# PEX6 Note:Similar to PEX6 Peroxisomal ATPase PEX6 (Yarrowia lipolytica (strain CLIB 122 / E 150)) in Yarrowia lipolytica

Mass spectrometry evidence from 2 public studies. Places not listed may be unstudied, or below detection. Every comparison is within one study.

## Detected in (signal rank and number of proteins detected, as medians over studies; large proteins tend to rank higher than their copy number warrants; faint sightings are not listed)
* cultured cells | no. 1200 of 4300 (2 studies, 940 to 1400)

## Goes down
* 29 h vs 8 h — Yarrowia lipolytica W29 cells in a time-course culture — 1.5x (n=2)
* 50 h vs 8 h — Yarrowia lipolytica W29 cells in a time-course culture — 1.4x (n=3)